# Soyasaponin III

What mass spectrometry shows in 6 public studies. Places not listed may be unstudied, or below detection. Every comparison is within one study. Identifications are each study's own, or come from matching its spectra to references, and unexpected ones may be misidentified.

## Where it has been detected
- cecal contents (Mus musculus)  2 studies
- edible part (Glycine max)  1 study
- cecal contents (Mus musculus with Clostridioides difficile)  1 study
- feces (Mus musculus)  1 study
- cecum (Mus musculus with Escherichia coli)  1 study
- cecum (Mus musculus)  1 study
- colon mucosa (Mus musculus)  1 study
- stomach contents (Mus musculus)  1 study
- proximal small intestine contents (Mus musculus)  1 study
- mid small intestine contents (Mus musculus)  1 study
- distal small intestine contents (Mus musculus)  1 study
- colon contents (Mus musculus)  1 study
- edible part (Phaseolus vulgaris)  1 study

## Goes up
- amoxicillin vs vehicle [luminal contents of the cecum of C57BL/6 mice]: 48-fold (n=6)
- amoxicillin vs vehicle [luminal contents of the colon of C57BL/6 mice]: 11-fold (n=5)
- amoxicillin vs vehicle [luminal contents of the distal small intestine of C57BL/6 mice]: 8.6-fold (n=6)
- amoxicillin vs vehicle [luminal contents of the mid small intestine of C57BL/6 mice]: 16-fold (n=6)
- amoxicillin vs vehicle [luminal contents of the stomach of C57BL/6 mice]: 2.4-fold (n=6)